**Lipids in skeletal muscle of untrained obese adults (Homo sapiens), positive-mode lipidomics**

Muscle biopsies were obtained from obese adults before a mild-intensity exercise training programme. Lipids were analysed by reversed-phase liquid chromatography–mass spectrometry in positive ion mode, which captures triacylglycerols, diacylglycerols, sphingomyelins and choline phospholipids.

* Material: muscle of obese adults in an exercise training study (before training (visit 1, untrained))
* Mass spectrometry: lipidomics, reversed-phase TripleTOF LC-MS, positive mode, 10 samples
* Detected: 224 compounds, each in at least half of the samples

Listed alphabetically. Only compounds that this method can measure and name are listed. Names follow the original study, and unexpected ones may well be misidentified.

* CE 16:0
* CE 17:1
* CE 18:0
* CE 18:1
* CE 18:2
* CE 18:3
* CE 20:3
* CE 20:4
* CE 20:5
* CE 22:4
* CE 22:5
* CE 22:6
* DG 30:0
* DG 30:1
* DG 30:2
* DG 31:0
* DG 32:0
* DG 32:1
* DG 32:2
* DG 33:0
* DG 33:1
* DG 34:0
* DG 34:2
* DG 34:3
* DG 35:1
* DG 35:2
* DG 35:3
* DG 36:0
* DG 36:1
* DG 36:2
* DG 36:3
* DG 36:4
* DG 36:5
* DG 38:1
* DG 38:2
* DG 38:3
* DG 38:4
* DG 38:5
* DG 38:6
* DG 38:7
* DG 40:4
* DG 40:5
* DG 40:6
* DG 40:7
* DG 40:8
* LPC 14:0
* LPC 15:0
* LPC 16:0
* LPC 16:1
* LPC 17:1
* LPC 18:0
* LPC 18:1
* LPC 18:2
* LPC 18:3
* LPC 19:0
* LPC 20:0
* LPC 20:1
* LPC 20:3
* LPC 20:4
* LPC 20:5
* LPC 22:0
* LPC 22:6
* LPE 16:0
* LPE 18:0
* LPE 18:2
* LPE 20:4
* PC 30:0
* PC 30:1
* PC 32:0
* PC 32:2
* PC 32:3
* PC 33:1
* PC 33:2
* PC 34:1
* PC 34:2
* PC 34:3
* PC 34:4
* PC 35:2
* PC 35:3
* PC 35:4
* PC 35:5
* PC 36:1
* PC 36:2
* PC 36:3
* PC 36:4
* PC 36:5
* PC 36:6
* PC 38:2
* PC 38:3
* PC 38:4
* PC 38:5
* PC 38:6
* PC 40:4
* PC 40:5
* PC 40:6
* PC 40:8
* PC 42:5
* PE 32:2
* PE 34:1
* PE 34:2
* PE 35:2
* PE 36:0
* PE 36:1
* PE 36:2
* PE 36:4
* PE 37:4
* PE 38:4
* PE 40:1
* PE 40:4
* PE 40:5
* PE 40:6
* PE P-32:1
* PE P-34:1
* PE P-34:2
* PE P-36:1
* PE P-36:2
* PE P-36:4
* PE P-36:5
* PE P-38:1
* PE P-38:2
* PE P-38:3
* PE P-38:4
* PE P-40:4
* SM 30:1
* SM 31:1
* SM 32:1
* SM 32:2
* SM 33:0
* SM 33:1
* SM 33:2
* SM 34:0
* SM 34:1
* SM 34:2
* SM 35:2
* SM 36:0
* SM 36:1
* SM 36:2
* SM 37:1
* SM 37:2
* SM 38:0
* SM 38:1
* SM 38:2
* SM 39:1
* SM 39:2
* SM 40:0
* SM 40:1
* SM 40:2
* SM 40:4
* SM 41:1
* SM 41:2
* SM 42:1
* SM 42:2
* SM 42:4
* SM 43:1
* SM 43:2
* SM 44:1
* SM 44:2
* TG 40:0
* TG 42:0
* TG 42:1
* TG 44:1
* TG 44:2
* TG 46:0
* TG 46:1
* TG 46:2
* TG 48:0
* TG 48:1
* TG 48:2
* TG 48:3
* TG 49:0
* TG 49:1
* TG 49:2
* TG 50:0
* TG 50:1
* TG 50:2
* TG 50:3
* TG 50:4
* TG 50:5
* TG 51:1
* TG 51:2
* TG 51:3
* TG 52:0
* TG 52:1
* TG 52:2
* TG 52:3
* TG 52:4
* TG 52:5
* TG 52:6
* TG 53:0
* TG 53:1
* TG 53:2
* TG 53:3
* TG 53:4
* TG 53:5
* TG 54:0
* TG 54:1
* TG 54:2
* TG 54:3
* TG 54:4
* TG 54:5
* TG 54:6
* TG 54:7
* TG 54:8
* TG 56:0
* TG 56:1
* TG 56:2
* TG 56:3
* TG 56:4
* TG 56:5
* TG 56:6
* TG 56:7
* TG 56:8
* TG 56:9
* TG 57:7
* TG 58:10
* TG 58:11
* TG 58:2
* TG 58:3
* TG 58:4
* TG 58:5
* TG 58:6
* TG 58:7
* TG 58:8
* TG 58:9

Triacylglycerols account for the largest number of species, alongside many diacylglycerols, which are studied as mediators of muscle insulin resistance. Biopsies can include fat cells lying between muscle fibres, which contribute triacylglycerol.